## Pvr (PDGF-and VEGF-receptor related, isoform J), Drosophila melanogaster

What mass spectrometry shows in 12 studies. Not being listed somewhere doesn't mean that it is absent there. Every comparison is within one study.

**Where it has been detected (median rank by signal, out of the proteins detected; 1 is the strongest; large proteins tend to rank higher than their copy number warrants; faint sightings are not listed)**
* male accessory gland [no. 320 of 1500 (1 study)]
* S2R+ cells [no. 720 of 4200 (1 study)]
* prepupa [no. 1300 of 6900 (1 study)]
* head [no. 2300 of 5800 (2 studies, 1800 to 2800)]
* larva [no. 2800 of 5100 (2 studies, 2100 to 3500)]
* testis [no. 3100 of 5700 (1 study)]

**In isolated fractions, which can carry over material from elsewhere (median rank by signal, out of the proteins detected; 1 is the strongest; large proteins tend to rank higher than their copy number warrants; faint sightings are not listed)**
* S2 cells, lipid droplets [no. 440 of 4100 (1 study)]
* Kc167 cells, nucleus [no. 750 of 3600 (1 study)]
* L2-4 cells, soluble nuclear extract [no. 930 of 3800 (1 study)]
* L2-4 cells, final pellet [no. 890 of 3300 (1 study)]
* L2-4 cells, membranes [no. 1200 of 3900 (1 study)]

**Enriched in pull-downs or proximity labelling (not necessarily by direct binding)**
* cytosolic V5-TurboID vs lacZ without TurboID, in NeutrAvidin pull-downs of biotinylated proteins from fat body of Drosophila melanogaster larvae 6 h after wing imaginal disc ablation: quantified only in cytosolic V5-TurboID (n=3)
* cytosolic V5-TurboID vs lacZ without TurboID, in NeutrAvidin pull-downs of biotinylated proteins from fat body of Drosophila melanogaster larvae 0 h after wing imaginal disc ablation: 8.5x (n=3)
* Golgi Mgat2-TurboID vs lacZ without TurboID, in NeutrAvidin pull-downs of biotinylated proteins from fat body of non-ablated Drosophila melanogaster larvae, sampled at the 0 h time point: 2.9x (n=3)
* cytosolic V5-TurboID vs lacZ without TurboID, in NeutrAvidin pull-downs of biotinylated proteins from fat body of non-ablated Drosophila melanogaster larvae, sampled at the 0 h time point: 45x (n=3)
* active TurboID-Rab2 Q65L vs inactive TurboID-Rab2 S20N, in streptavidin pull-downs of biotinylated proteins from flies with pan-neuronal expression of TurboID-Rab2: 2.5x (n=4)